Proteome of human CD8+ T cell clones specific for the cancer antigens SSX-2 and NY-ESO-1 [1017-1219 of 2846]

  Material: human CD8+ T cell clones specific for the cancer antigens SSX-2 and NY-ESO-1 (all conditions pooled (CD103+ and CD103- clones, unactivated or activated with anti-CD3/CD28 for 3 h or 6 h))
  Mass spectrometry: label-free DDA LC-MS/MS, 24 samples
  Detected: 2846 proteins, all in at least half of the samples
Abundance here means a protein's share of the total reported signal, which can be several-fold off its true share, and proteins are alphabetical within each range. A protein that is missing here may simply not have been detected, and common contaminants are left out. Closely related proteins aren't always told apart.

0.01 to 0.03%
Palmitoyl-protein thioesterase ABHD10, mitochondrial (ABHD10); Costars family protein ABRACL (ABRACL); Cytosolic acyl coenzyme A thioester hydrolase (ACOT7); Low molecular weight phosphotyrosine protein phosphatase (ACP1); Actin-like protein 6A (ACTL6A/ACTL6B); Aminoacyl tRNA synthase complex-interacting multifunctional protein 1 (AIMP1); Aminoacyl tRNA synthase complex-interacting multifunctional protein 2 (AIMP2); Aldo-keto reductase family 1 member A1 (AKR1A1/AKR1E2); AP-1 complex subunit gamma-1 (AP1G1); AP-2 complex subunit mu (AP2M1); Amyloid beta A4 precursor protein-binding family B member 1-interacting protein (APBB1IP); ADP-ribosylation factor 5 (ARF5); Rho GTPase-activating protein 15 (ARHGAP15); Rho GTPase-activating protein 25 (ARHGAP25); Acid ceramidase (ASAH1); ATP synthase F(0) complex subunit g, mitochondrial (ATP5MG); eIF5-mimic protein 2 (BZW1); Caspase-3 (CASP3); Immunoglobulin superfamily member 2 (CD101); CD226 antigen (CD226); CD63 antigen (CD63).
CD81 antigen (CD81); Coatomer subunit epsilon (COPE); Copine-3 (CPNE3); Crk-like protein (CRKL); Cytokine receptor-like factor 3 (CRLF3); C-terminal-binding protein 1 (CTBP1); Deoxycytidine kinase (DCK); ATP-dependent RNA helicase DDX24 (DDX24); Diacylglycerol kinase alpha (DGKA); Deoxyribonuclease-2-alpha (DNASE2); Aspartyl aminopeptidase (DNPEP); Dedicator of cytokinesis protein 10 (DOCK10); Dolichol-phosphate mannosyltransferase subunit 1 (DPM1); Enoyl-CoA delta isomerase 1, mitochondrial (ECI1); 116 kDa U5 small nuclear ribonucleoprotein component (EFTUD2); Eukaryotic translation initiation factor 3 subunit E (EIF3E); Eukaryotic translation initiation factor 3 subunit M (EIF3M); Eukaryotic peptide chain release factor subunit 1 (ETF1); Protein FAM98B (FAM98B); Phenylalanine--tRNA ligase beta subunit (FARSB); Tumor necrosis factor receptor superfamily member 6 (FAS).
Peptidyl-prolyl cis-trans isomerase FKBP4 (FKBP4); Peptidyl-prolyl cis-trans isomerase FKBP5 (FKBP5); Ferritin light chain (FTL); Tissue alpha-L-fucosidase (FUCA1); Ras GTPase-activating protein-binding protein 1 (G3BP1); Guanylate-binding protein 5 (GBP5); GMP reductase 2 (GMPR2); Glycophorin-A (GYPA); High mobility group protein B3 (HMGB3); 17S U2 SnRNP complex component HTATSF1 (HTATSF1); Integrin alpha-1 (ITGA1); Integrin alpha-4 (ITGA4); Leucine--tRNA ligase, cytoplasmic (LARS1); Galectin-3-binding protein (LGALS3BP); Malignant T-cell-amplified sequence 1 (MCTS1); Methyl-CpG-binding protein 2 (MECP2); Mannosyl-oligosaccharide glucosidase (MOGS); Double-strand break repair protein MRE11 (MRE11); ATP synthase F(0) complex subunit a (MT-ATP6); NADH dehydrogenase [ubiquinone] iron-sulfur protein 2, mitochondrial (NDUFS2); NADH dehydrogenase [ubiquinone] iron-sulfur protein 3, mitochondrial (NDUFS3).
Ubiquitin-like protein NEDD8 (NEDD8); Omega-amidase NIT2 (NIT2); GTPase NRas (NRAS/HRAS); Vesicle-fusing ATPase (NSF); Protein PAXX (PAXX); PEST proteolytic signal-containing nuclear protein (PCNP); Membrane-associated progesterone receptor component 2 (PGRMC2); Pyridoxal phosphate homeostasis protein (PLPBP); Protein PML (PML); Serine/threonine-protein phosphatase PP1-gamma catalytic subunit (PPP1CC); Phostensin (PPP1R18); Serine/threonine-protein phosphatase 2A 55 kDa regulatory subunit B alpha isoform (PPP2R2A/PPP2R2D/PPP2R2B/…); cAMP-dependent protein kinase catalytic subunit beta (PRKACB); Protein kinase C alpha type (PRKCA); Pre-mRNA-processing factor 40 homolog A (PRPF40A/PRPF40B); Ribose-phosphate pyrophosphokinase 1 (PRPS1); Protein PRRC1 (PRRC1); 26S proteasome non-ATPase regulatory subunit 14 (PSMD14); 26S proteasome non-ATPase regulatory subunit 4 (PSMD4/PIPSL); 26S proteasome non-ATPase regulatory subunit 6 (PSMD6); 26S proteasome non-ATPase regulatory subunit 8 (PSMD8).
Tyrosine-protein phosphatase non-receptor type 1 (PTPN1); Tyrosine-protein phosphatase non-receptor type 7 (PTPN7); Glycogen phosphorylase, brain form (PYGB); Ras-related protein Rab-5B (RAB5B); Arginine--tRNA ligase, cytoplasmic (RARS1); Ribonuclease inhibitor (RNH1); Sorting and assembly machinery component 50 homolog (SAMM50); Splicing factor 3A subunit 1 (SF3A1); Splicing factor 3A subunit 2 (SF3A2); Zinc transporter SLC39A7 (SLC39A7); U5 small nuclear ribonucleoprotein 200 kDa helicase (SNRNP200); Small nuclear ribonucleoprotein-associated proteins B and B' (SNRPB); U2 small nuclear ribonucleoprotein B'' (SNRPB2); Sp110 nuclear body protein (SP110); Signal recognition particle subunit SRP54 (SRP54); Serine/arginine-rich splicing factor 4 (SRSF4); FACT complex subunit SSRP1 (SSRP1); Stromal interaction molecule 1 (STIM1); Serine-threonine kinase receptor-associated protein (STRAP); Threonine--tRNA ligase 1, cytoplasmic (TARS1/TARS3); THUMP domain-containing protein 1 (THUMPD1).
TIP41-like protein (TIPRL); E3 ubiquitin/ISG15 ligase TRIM25 (TRIM25); Tubulin gamma-1 chain (TUBG1/TUBG2); Thymidine phosphorylase (TYMP); Ubiquitin-like modifier-activating enzyme 6 (UBA6); NEDD8-conjugating enzyme Ubc12 (UBE2M); Ubiquitin carboxyl-terminal hydrolase isozyme L5 (UCHL5); Ubiquitin carboxyl-terminal hydrolase 7 (USP7); Xaa-Pro aminopeptidase 1 (XPNPEP1).

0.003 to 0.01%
ATP-binding cassette sub-family F member 1 (ABCF1); Acyl-coenzyme A thioesterase 13 (ACOT13); Adenosine kinase (ADK); AH receptor-interacting protein (AIP); AP-2 complex subunit alpha-1 (AP2A1); Adenine phosphoribosyltransferase (APRT); Beta-arrestin-1 (ARRB1); Sarcoplasmic/endoplasmic reticulum calcium ATPase 2 (ATP2A2); BRI3-binding protein (BRI3BP); Calcium-binding protein 39 (CAB39/CAB39L); Calcium/calmodulin-dependent protein kinase type II subunit gamma (CAMK2G); Cysteine--tRNA ligase, cytoplasmic (CARS1); T-cell surface glycoprotein CD3 gamma chain (CD3G); HLA class II histocompatibility antigen gamma chain (CD74); CDC42 small effector protein 2 (CDC42SE2); CDP-diacylglycerol--inositol 3-phosphatidyltransferase (CDIPT); Cingulin-like protein 1 (CGNL1); 2',3'-cyclic-nucleotide 3'-phosphodiesterase (CNP); COP9 signalosome complex subunit 2 (COPS2); COP9 signalosome complex subunit 6 (COPS6); Carnitine O-palmitoyltransferase 1, liver isoform (CPT1A).
Casein kinase II subunit alpha (CSNK2A1/CSNK2A3); Dynactin subunit 1 (DCTN1); L-xylulose reductase (DCXR); Density-regulated protein (DENR); DnaJ homolog subfamily C member 9 (DNAJC9); Dynamin-1-like protein (DNM1L); Dedicator of cytokinesis protein 8 (DOCK8/DOCK7); Dihydropyrimidine dehydrogenase [NADP(+)] (DPYD); Eukaryotic translation initiation factor 5 (EIF5); Eukaryotic translation initiation factor 5B (EIF5B); Epidermal growth factor receptor substrate 15 (EPS15); Farnesyl pyrophosphate synthase (FDPS); Ferritin heavy chain (FTH1); ATPase GET3 (GET3); Mannose-1-phosphate guanylyltransferase catalytic subunit beta (GMPPB); GMP synthase [glutamine-hydrolyzing] (GMPS); Glyoxylate reductase/hydroxypyruvate reductase (GRHPR); Eukaryotic peptide chain release factor GTP-binding subunit ERF3A (GSPT1/GSPT2); Glutathione synthetase (GSS); Histone H2A type 2-A (H2AC18/H2AC20); Isoamyl acetate-hydrolyzing esterase 1 homolog (IAH1).
Isocitrate dehydrogenase [NAD] subunit beta, mitochondrial (IDH3B); Inosine-5'-monophosphate dehydrogenase 2 (IMPDH2); Janus kinase and microtubule-interacting protein 1 (JAKMIP1); Leucine-rich PPR motif-containing protein, mitochondrial (LRPPRC); U6 snRNA-associated Sm-like protein LSm2 (LSM2); U6 snRNA-associated Sm-like protein LSm8 (LSM8); Acyl-protein thioesterase 2 (LYPLA2); Lysozyme C (LYZ); Protein mago nashi homolog 2 (MAGOHB); MOB kinase activator 3A (MOB3A); NADH-ubiquinone oxidoreductase chain 4 (MT-ND4); NADH-ubiquinone oxidoreductase chain 5 (MT-ND5); Unconventional myosin-XVIIIa (MYO18A); NEDD8-activating enzyme E1 regulatory subunit (NAE1); Alpha-soluble NSF attachment protein (NAPA/NAPB); Neural cell adhesion molecule 1 (NCAM1); NADH dehydrogenase [ubiquinone] iron-sulfur protein 7, mitochondrial (NDUFS7); RNA cytosine C(5)-methyltransferase NSUN2 (NSUN2); Cleavage and polyadenylation specificity factor subunit 5 (NUDT21); Noelin-3 (OLFM3); Sister chromatid cohesion protein PDS5 homolog B (PDS5B).
D-3-phosphoglycerate dehydrogenase (PHGDH); U4/U6 small nuclear ribonucleoprotein Prp31 (PRPF31); Ribose-phosphate pyrophosphokinase 2 (PRPS2); 26S proteasome non-ATPase regulatory subunit 5 (PSMD5); RNA-binding protein Raly (RALY); Spliceosome associated factor 3, U4/U6 recycling protein (SART3); Signal peptidase complex catalytic subunit SEC11C (SEC11C); Protein SEC13 homolog (SEC13); Protein transport protein Sec23A (SEC23A); Monocarboxylate transporter 1 (SLC16A1); U1 small nuclear ribonucleoprotein A (SNRPA); Signal recognition particle subunit SRP68 (SRP68); Signal recognition particle 9 kDa protein (SRP9); Serine/arginine repetitive matrix protein 1 (SRRM1); Serine/arginine repetitive matrix protein 2 (SRRM2); Serrate RNA effector molecule homolog (SRRT); Serine/arginine-rich splicing factor 10 (SRSF10/SRSF12); Signal transducer and activator of transcription 3 (STAT3); Signal transducer and activator of transcription 5B (STAT5B); Stimulator of interferon genes protein (STING1); Transcription elongation factor A protein 1 (TCEA1/TCEA2).
Very-long-chain enoyl-CoA reductase (TECR); Transmembrane emp24 domain-containing protein 5 (TMED5); Mitochondrial import receptor subunit TOM70 (TOMM70); Nucleoprotein TPR (TPR); Serine/threonine-protein kinase VRK1 (VRK1).